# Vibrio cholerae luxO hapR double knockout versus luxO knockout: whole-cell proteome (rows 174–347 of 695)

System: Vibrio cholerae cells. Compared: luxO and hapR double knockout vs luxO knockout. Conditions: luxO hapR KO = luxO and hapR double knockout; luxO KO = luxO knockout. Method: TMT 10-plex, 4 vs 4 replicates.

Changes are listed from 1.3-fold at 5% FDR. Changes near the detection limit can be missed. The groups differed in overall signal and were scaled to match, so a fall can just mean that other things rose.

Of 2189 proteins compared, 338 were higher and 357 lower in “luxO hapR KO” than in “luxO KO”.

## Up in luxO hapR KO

| Symbol | Protein id | Description | Fold change | Same direction in |
| --- | --- | --- | --- | --- |
| VC_0194 | Q9KVF2 | Glutathione hydrolase proenzyme | 1.7x | 4/4 |
| rpsB | Q9KPV2 | Small ribosomal subunit protein uS2 | 1.6x | 4/4 |
| VC_A1004 | Q9KKU6 | FAA_hydrolase domain-containing protein | 1.6x | 4/4 |
| VC_1624 | Q9KRL3 | Carboxynorspermidine synthase | 1.6x | 4/4 |
| gpt | Q9KPT5 | Xanthine-guanine phosphoribosyltransferase | 1.6x | 4/4 |
| rplO | Q9KP03 | Large ribosomal subunit protein uL15 | 1.6x | 4/4 |
| VC_1300 | Q9KSF6 | L-serine dehydratase | 1.6x | 4/4 |
| zapB | Q9KNP5 | Cell division protein ZapB | 1.6x | 4/4 |
| VC_0175 | Q9KVH1 | Deoxycytidylate deaminase-related protein | 1.6x | 4/4 |
| VC_0204 | Q9KVE2 | Transcriptional regulator, RpiR family | 1.6x | 4/4 |
| VC_A0271 | Q9KMP9 | HTH cro/C1-type domain-containing protein | 1.6x | 4/4 |
| VC_2222 | Q9KPZ0 | Smr domain-containing protein | 1.6x | 4/4 |
| VC_A0241 | Q9KMS9 | Hexulose-6-phosphate isomerase SgbU, putative | 1.6x | 4/4 |
| VC_1508 | Q9KRX5 | Nucleotide-binding protein VC_1508 | 1.6x | 4/4 |
| rplP | Q9KNZ1 | Large ribosomal subunit protein uL16 | 1.6x | 4/4 |
| VC_0612 | Q9KUB1 | Cellobiose/cellodextrin-phosphorylase, putative | 1.6x | 4/4 |
| lipA | Q9KTF9 | Lipoyl synthase | 1.6x | 4/4 |
| acpP | Q9KQH8 | Acyl carrier protein | 1.6x | 4/4 |
| rplK | Q9KV34 | Large ribosomal subunit protein uL11 | 1.6x | 4/4 |
| VC_1690 | Q9KRF2 | Alpha-1,6-galactosidase, putative | 1.6x | 4/4 |
| VC_0611 | Q9KUB2 | Phosphoglucomutase/phosphomannomutase, putative | 1.6x | 4/4 |
| rnb | Q9KLE1 | Exoribonuclease 2 | 1.6x | 4/4 |
| rplD | Q9KNY5 | Large ribosomal subunit protein uL4 | 1.6x | 4/4 |
| VC_1983 | Q9KQL5 | Peptidase, putative | 1.6x | 4/4 |
| rplI | Q9KUY9 | Large ribosomal subunit protein bL9 | 1.6x | 4/4 |
| rplV | Q9KNY9 | Large ribosomal subunit protein uL22 | 1.6x | 4/4 |
| rpsR | Q9KUZ0 | Small ribosomal subunit protein bS18 | 1.6x | 4/4 |
| rplN | Q9KNZ4 | Large ribosomal subunit protein uL14 | 1.6x | 4/4 |
| VC_0613 | Q9KUB0 | Beta-N-acetylhexosaminidase | 1.6x | 4/4 |
| VC_1079 | Q9KT26 | Threonylcarbamoyl-AMP synthase | 1.6x | 4/4 |
| rpsJ | Q9KNY3 | Small ribosomal subunit protein uS10 | 1.6x | 4/4 |
| VC_1957 | Q9KQP1 | YcgL domain-containing protein VC_1957 | 1.6x | 2/2 |
| mglA | Q9KSD1 | Galactose/methyl galactoside import ATP-binding protein MglA | 1.6x | 4/4 |
| VC_2735 | Q9KNK3 | Heat shock protein 15 | 1.6x | 4/4 |
| gspK | Q9KUA9 | Glucosamine kinase GspK | 1.6x | 4/4 |
| VC_A0129 | Q9KN36 | Ribose ABC transporter, permease protein | 1.6x | 4/4 |
| VC_A0137 | Q9KN29 | Glycerol-3-phosphate transporter | 1.6x | 4/4 |
| rbsA | Q9KN37 | Ribose import ATP-binding protein RbsA | 1.6x | 4/4 |
| rplC | Q9KNY4 | Large ribosomal subunit protein uL3 | 1.6x | 4/4 |
| ppx | Q9KU08 | Exopolyphosphatase | 1.6x | 2/2 |
| VC_1826 | Q9KR21 | PTS system, fructose-specific IIABC component | 1.6x | 4/4 |
| rplY | Q9KRK0 | Large ribosomal subunit protein bL25 | 1.6x | 4/4 |
| VC_A0576 | Q9KM13 | Heme transport protein HutA | 1.6x | 4/4 |
| rplS | Q9KUF7 | Large ribosomal subunit protein bL19 | 1.6x | 4/4 |
| rpsC | Q9KNZ0 | Small ribosomal subunit protein uS3 | 1.6x | 4/4 |
| VC_A1035 | Q9KKR6 | Glutathione peroxidase | 1.6x | 4/4 |
| VC_1367 | Q9KS92 | GGDEF family protein | 1.6x | 4/4 |
| VC_0811 | Q9KTS7 | NERD domain-containing protein | 1.6x | 4/4 |
| rplE | Q9KNZ6 | Large ribosomal subunit protein uL5 | 1.6x | 4/4 |
| rplR | Q9KP00 | Large ribosomal subunit protein uL18 | 1.6x | 4/4 |
| rpsK | P66367 | Small ribosomal subunit protein uS11 | 1.6x | 4/4 |
| VC_0615 | Q9KUA8 | Endoglucanase-related protein | 1.6x | 4/4 |
| VC_2203 | Q9KQ04 | Flagella basal body P-ring formation protein FlgA | 1.5x | 4/4 |
| rplB | Q9KNY7 | Large ribosomal subunit protein uL2 | 1.5x | 4/4 |
| mnmG | Q9KNG4 | tRNA uridine 5-carboxymethylaminomethyl modification enzyme MnmG | 1.5x | 4/4 |
| rpsU | P66532 | Small ribosomal subunit protein bS21 | 1.5x | 4/4 |
| rpmE | Q9KNQ2 | Large ribosomal subunit protein bL31 | 1.5x | 4/4 |
| VC_1649 | Q9KRJ1 | Trypsin, putative | 1.5x | 4/4 |
| VC_0134 | Q9KVK8 | Hydrolase, haloacid dehalogenase-like family | 1.5x | 4/4 |
| VC_2423 | Q9KPE5 | Fimbrial protein | 1.5x | 4/4 |
| VC_1431 | Q9KS30 | DUF2987 domain-containing protein | 1.5x | 4/4 |
| VC_2305 | Q9KPR1 | Outer membrane protein OmpK | 1.5x | 4/4 |
| fbpC | Q9KLQ5 | Fe(3+) ions import ATP-binding protein FbpC | 1.5x | 4/4 |
| rpsO | Q9KU77 | Small ribosomal subunit protein uS15 | 1.5x | 4/4 |
| VC_2515 | Q9KP61 | BolA/YrbA family protein | 1.5x | 4/4 |
| rplF | Q9KNZ9 | Large ribosomal subunit protein uL6 | 1.5x | 4/4 |
| rpsN | Q9KNZ7 | Small ribosomal subunit protein uS14 | 1.5x | 4/4 |
| rpsI | Q9KUF0 | Small ribosomal subunit protein uS9 | 1.5x | 4/4 |
| rpsM | Q9KP05 | Small ribosomal subunit protein uS13 | 1.5x | 4/4 |
| rpsF | Q9KUZ2 | Small ribosomal subunit protein bS6 | 1.5x | 4/4 |
| bipA | Q9KNJ4 | 50S ribosomal subunit assembly factor BipA | 1.5x | 4/4 |
| VC_A0006 | Q9KNF8 | Probable transcriptional regulatory protein VC_A0006 | 1.5x | 4/4 |
| VC_0008 | Q9KVY0 | Amino acid ABC transporter, ATP-binding protein | 1.5x | 4/4 |
| VC_2681 | Q9KNQ0 | Malate oxidoreductase, putative | 1.5x | 4/4 |
| mukB | Q9KRC8 | Chromosome partition protein MukB | 1.5x | 4/4 |
| rplL | Q9KV31 | Large ribosomal subunit protein bL12 | 1.5x | 4/4 |
| rpmI | O68845 | Large ribosomal subunit protein bL35 | 1.5x | 4/4 |
| rpsG | Q9KUZ8 | Small ribosomal subunit protein uS7 | 1.5x | 4/4 |
| VC_0911 | Q9KTJ1 | Trehalose-6-phosphate hydrolase | 1.5x | 4/4 |
| kbl | Q9KL61 | 2-amino-3-ketobutyrate coenzyme A ligase | 1.5x | 4/4 |
| rpsS | Q9KNY8 | Small ribosomal subunit protein uS19 | 1.5x | 4/4 |
| thiI | Q9KTK8 | tRNA sulfurtransferase | 1.5x | 4/4 |
| VC_A0441 | Q9KMC3 | HNH endonuclease | 1.5x | 4/4 |
| VC_A0657 | Q9KLT4 | Glycerol-3-phosphate dehydrogenase | 1.5x | 4/4 |
| rpmH | Q9KVY1 | Large ribosomal subunit protein bL34 | 1.5x | 4/4 |
| trhO | Q9KSJ7 | tRNA uridine(34) hydroxylase | 1.5x | 4/4 |
| VC_A0198 | Q9KMW8 | DNA (cytosine-5-)-methyltransferase | 1.5x | 4/4 |

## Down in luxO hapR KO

| Symbol | Accession | Protein name | Fold change | Same direction in |
| --- | --- | --- | --- | --- |
| VC_A0210 | Q9KMV8 | 3'3'-cGAMP-specific phosphodiesterase 2 | 2.2x | 4/4 |
| VC_1675 | Q9KRG7 | Multidrug resistance protein, putative | 2.2x | 4/4 |
| VC_1216 | Q9KSP0 | GGDEF family protein | 2.2x | 4/4 |
| VC_1872 | Q9KQX5 | AAA_PrkA domain-containing protein | 2.2x | 4/4 |
| VC_A0625 | Q9KLW6 | TonB receptor-related protein | 2.2x | 2/2 |
| VC_A1024 | Q9KKS6 | DUF3081 domain-containing protein | 2.2x | 4/4 |
| VC_1249 | Q9KSK7 | Glycine cleavage system transcriptional repressor | 2.2x | 4/4 |
| VC_A0070 | Q9KN95 | Phosphate-binding protein | 2.2x | 4/4 |
| dctP | Q9KQR9 | C4-dicarboxylate-binding periplasmic protein DctP | 2.2x | 4/4 |
| VC_A1039 | Q9KKR3 | Amino acid ABC transporter, periplasmic amino acid-binding protein | 2.1x | 4/4 |
| VC_A0646 | Q9KLU5 | PlsC domain-containing protein | 2.1x | 4/4 |
| VC_1189 | Q9KSR7 | Uncharacterized protein | 2.1x | 2/2 |
| VC_1873 | Q9KQX4 | UPF0229 protein VC_1873 | 2.1x | 4/4 |
| VC_2111 | Q9KQ90 | FMN_red domain-containing protein | 2.1x | 4/4 |
| VC_A1096 | Q9KKK8 | Chemotaxis protein CheY | 2.1x | 4/4 |
| VC_2059 | Q9KQE1 | Purine-binding chemotaxis protein CheW | 2.1x | 4/4 |
| rmf | Q9KRZ9 | Ribosome modulation factor | 2.1x | 4/4 |
| VC_1406 | Q9KS54 | Methyl-accepting chemotaxis protein | 2.1x | 4/4 |
| VC_A0895 | Q9KL53 | Chemotactic transducer-related protein | 2.1x | 4/4 |
| VC_2202 | Q9KQ05 | Chemotaxis protein CheV | 2.1x | 4/4 |
| VC_A0812 | Q9KLD4 | Leucine aminopeptidase-related protein | 2.1x | 4/4 |
| VC_A0178 | Q9KMY8 | FrnE protein | 2.1x | 4/4 |
| VC_1284 | Q9KSH2 | 6-phospho-beta-glucosidase | 2.1x | 4/4 |
| msrAB | Q9KLX6 | Peptide methionine sulfoxide reductase MsrA/MsrB | 2.1x | 4/4 |
| VC_0463 | Q9KUQ2 | Twitching motility protein PilT | 2.1x | 4/4 |
| VC_0076 | Q9KVR3 | Universal stress protein | 2.1x | 4/4 |
| VC_1082 | Q9KT23 | Response regulator | 2.1x | 4/4 |
| cspD | Q9KSW4 | Cold shock-like protein CspD | 2.1x | 4/4 |
| VC_1967 | Q9KQN1 | Methyl-accepting chemotaxis protein | 2.1x | 4/4 |
| VC_1539 | Q9KRU5 | Probable ketoamine kinase VC_1539 | 2x | 4/4 |
| VC_A1093 | Q9KKL1 | Purine-binding chemotaxis protein CheW | 2x | 4/4 |
| VC_0462 | Q9KUQ3 | Twitching motility protein PilT | 2x | 4/4 |
| VC_2456 | Q9KPB7 | Porin domain-containing protein | 2x | 4/4 |
| VC_A0557 | Q9KM32 | GGDEF family protein | 2x | 4/4 |
| VC_2341 | Q9KPM6 | Long-chain-fatty-acid--CoA ligase, putative | 2x | 4/4 |
| VC_1349 | Q9KSB0 | Phosphorelay protein LuxU | 2x | 4/4 |
| VC_A0574 | Q9KM15 | N-acetyltransferase domain-containing protein | 2x | 4/4 |
| VC_A1056 | Q9KKP6 | Methyl-accepting chemotaxis protein | 2x | 4/4 |
| VC_A0072 | Q9KN93 | Phosphate transport system permease protein PstA | 2x | 4/4 |
| VC_2285 | Q9KPS7 | GGDEF family protein | 2x | 4/4 |
| VC_A1098 | Q9KKK6 | ABC transporter, periplasmic substrate-binding protein | 1.9x | 4/4 |
| VC_A1016 | Q9KKT4 | Lipoprotein | 1.9x | 4/4 |
| VC_A0106 | Q9KN59 | Sel1 repeat family protein | 1.9x | 4/4 |
| VC_1638 | Q9KRK2 | DNA-binding response regulator | 1.9x | 4/4 |
| VC_0139 | Q9KVK4 | DPS family protein | 1.9x | 4/4 |
| VC_2064 | Q9KQD6 | Protein phosphatase CheZ | 1.9x | 4/4 |
| VC_A0619 | Q9KLX2 | Glyoxalase | 1.9x | 4/4 |
| VC_1344 | H9L4S8 | 4-hydroxyphenylpyruvate dioxygenase | 1.9x | 4/4 |
| VC_2047 | Q9KQF1 | Oxidoreductase, short-chain dehydrogenase/reductase family | 1.9x | 4/4 |
| cheR3 | Q9KKL3 | Chemotaxis protein methyltransferase 3 | 1.9x | 4/4 |
| VC_A0558 | Q9KM31 | Gamma-glutamyltranspeptidase, putative | 1.9x | 4/4 |
| VC_0300 | Q9KV57 | Cyclic nucleotide-binding domain-containing protein | 1.9x | 4/4 |
| VC_A0274 | Q9KMP6 | Carbonic anhydrase | 1.9x | 4/4 |
| cysN | Q9KP20 | Sulfate adenylyltransferase subunit 1 | 1.9x | 4/4 |
| VC_A0269 | Q9KMQ1 | Decarboxylase, group II | 1.9x | 4/4 |
| VC_0552 | Q9KUG9 | Quinone oxidoreductase | 1.9x | 4/4 |
| VC_1674 | Q9KRG8 | Periplasmic linker protein, putative | 1.9x | 4/4 |
| VC_2613 | Q9KNW7 | Phosphoribulokinase | 1.9x | 4/4 |
| VC_0097 | Q9KVP4 | Flagellar protein FliL | 1.9x | 4/4 |
| VC_1345 | Q9KSB4 | Putative dioxygenase VC_1345 | 1.9x | 4/4 |
| VC_A0666 | Q9KLS5 | L-serine dehydratase | 1.9x | 4/4 |
| cheD | Q9KKL4 | Probable chemoreceptor glutamine deamidase CheD | 1.9x | 4/4 |
| VC_0719 | Q9KU11 | Phosphate regulon transcriptional regulatory protein PhoB | 1.9x | 4/4 |
| VC_1084 | Q9KT21 | Histidine kinase | 1.9x | 4/4 |
| cysD | Q9KP19 | Sulfate adenylyltransferase subunit 2 | 1.8x | 4/4 |
| VC_A0211 | Q9KMV7 | Histidine kinase | 1.8x | 4/4 |
| VC_1641 | Q9KRJ9 | EAL domain-containing protein | 1.8x | 4/4 |
| VC_A0539 | Q9KM50 | UPF0312 protein VC_A0539 | 1.8x | 4/4 |
| VC_A1011 | Q9KKT9 | Glutaredoxin-related protein | 1.8x | 4/4 |
| VC_A0115 | Q9KN50 | DotU domain-containing protein | 1.8x | 4/4 |
| VC_A0154 | Q9KN12 | Uncharacterized protein | 1.8x | 2/2 |
| VC_A0584 | Q9KM05 | Glutathione S-transferase, putative | 1.8x | 4/4 |
| pstB2 | Q9KN92 | Phosphate import ATP-binding protein PstB 2 | 1.8x | 4/4 |
| luxQ | Q9KLK7 | Autoinducer 2 sensor kinase/phosphatase LuxQ | 1.8x | 4/4 |
| VC_1851 | Q9KQZ6 | Histidine kinase | 1.8x | 4/4 |
| VC_0979 | Q9KTC3 | Oxidoreductase, short-chain dehydrogenase/reductase family | 1.8x | 4/4 |
| VC_1400 | Q9KS60 | HEAT repeat domain-containing protein | 1.8x | 4/4 |
| VC_1874 | Q9KQX3 | SpoVR family protein | 1.8x | 4/4 |
| VC_A0034 | Q9KND1 | HDOD domain-containing protein | 1.8x | 4/4 |
| VC_A0906 | Q9KL42 | Methyl-accepting chemotaxis protein | 1.8x | 4/4 |
| VC_2006 | Q9KQJ2 | Chemotaxis protein CheV | 1.7x | 4/4 |
| VC_1184 | Q9KSS2 | NifS-related protein | 1.7x | 4/4 |
| prtV | Q9KMU6 | Pre-pro-metalloprotease PrtV | 1.7x | 4/4 |
| VC_1535 | Q9KRU9 | Methyl-accepting chemotaxis protein | 1.7x | 2/2 |
| ompW | P17266 | Outer membrane protein W | 1.7x | 4/4 |
| VC_1081 | Q9KT24 | Response regulator | 1.7x | 4/4 |
| prpB | Q9KSC2 | 2-methylisocitrate lyase | 1.7x | 4/4 |